# Rattus norvegicus La ribonucleoprotein 4B (Larp4b) [D3ZF45]

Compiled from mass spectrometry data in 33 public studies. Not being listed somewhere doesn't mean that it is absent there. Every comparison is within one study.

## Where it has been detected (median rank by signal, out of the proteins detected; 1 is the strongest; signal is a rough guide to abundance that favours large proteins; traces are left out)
  skeletal muscle | no. 340 of 3400 (1 study)
  INS-1E cells | no. 1900 of 6300 (2 studies, 1500 to 2300)
  submandibular gland | no. 1600 of 4700 (1 study)
  NR8383 cells | no. 2000 of 6000 (1 study)
  INS-1 cells | no. 2000 of 5000 (1 study)
  oligodendrocyte precursor cells | no. 1800 of 3400 (1 study)
  prostate | no. 2000 of 3900 (1 study)
  bone marrow mesenchymal stromal cells | no. 2700 of 7300 (1 study)
  astrocytes | no. 2000 of 3700 (1 study)
  cardiomyocytes | no. 2300 of 4700 (2 studies, 2000 to 2600)
  atrial cardiomyocytes | no. 2200 of 4400 (1 study)
  neurointermediate lobe of pituitary | no. 2900 of 7400 (2 studies, 2100 to 3800)
  cortical neurons | no. 2400 of 4700 (1 study)
  primitive heart tube | no. 3300 of 7100 (1 study)
  kidney | no. 3400 of 7300 (3 studies, 2600 to 4500)
  liver | no. 2600 of 4400 (4 studies, 1500 to 2900)
  hippocampus | no. 3700 of 8000 (3 studies, 3400 to 4900)
  R28 cells | no. 2700 of 4200 (1 study)
  frontal cortex | no. 3600 of 6700 (1 study)
  heart primordium | no. 3800 of 7200 (1 study)
  cultured neuronal cells | no. 3800 of 6300 (1 study)
  right atrium | no. 4000 of 5700 (1 study)
  spinal cord | no. 4900 of 7100 (1 study)

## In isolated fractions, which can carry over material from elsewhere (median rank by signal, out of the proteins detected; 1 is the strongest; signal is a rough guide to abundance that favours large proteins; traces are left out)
  INS-1E cells, membranes | no. 1500 of 9300 (1 study)
  INS-1E cells, nucleus | no. 1800 of 9300 (1 study)

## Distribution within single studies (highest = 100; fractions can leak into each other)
  skeletal muscle 100, kidney 7, lung 3, testis 2
  fractions of INS-1E cells: nucleus 100, membranes 89, whole 56, cytoplasm 34

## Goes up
  3 days of differentiation vs undifferentiated myoblasts — membrane-enriched fraction of rat L6 myoblast cell line differentiated into myotubes — 1.3-fold (n=3)
  7-day myotubes vs undifferentiated myoblasts — membrane-enriched fraction of rat L6 myoblast cell line differentiated into myotubes — 1.6-fold (n=3)

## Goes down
  angiotumoroid (tumor cells plus microvascular fragments) vs tumor cell spheroid — angiotumoroids of primary rat breast tumor cells co-cultured with adipose-derived microvascular fragments in low-attachment culture vs spheroids of primary rat breast tumor cells grown in low-attachment culture — 1.8-fold (n=4)

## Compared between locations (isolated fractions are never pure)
  cytoplasm vs total lysate — Rattus norvegicus INS-1E cells — 2-fold lower (n=3)
  nucleus vs total lysate — Rattus norvegicus INS-1E cells — 1.6-fold higher (n=3)
  lung vs kidney — Rattus norvegicus — 2.7-fold lower (n=4)
  leg muscle vs kidney — Rattus norvegicus — 13-fold higher (n=4)
  testis vs kidney — Rattus norvegicus — 3.5-fold lower (n=4)

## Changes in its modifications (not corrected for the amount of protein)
  S498 phosphorylation (D3ZF45): hyperosmotic stress vs untreated — differentiated rat L6 myotubes — 2.3-fold higher (n=3)
  S524 phosphorylation (D3ZF45): hyperosmotic stress vs untreated — differentiated rat L6 myotubes — 2-fold lower (n=3)
  S568 phosphorylation (D3ZF45): DNP vs untreated — differentiated rat L6 myotubes — 2.3-fold higher (n=4)
  S568 phosphorylation (D3ZF45): thapsigargin vs untreated — differentiated rat L6 myotubes — 2-fold higher (n=4)
  S568 phosphorylation (D3ZF45): hyperosmotic stress vs untreated — differentiated rat L6 myotubes — 7-fold higher (n=3)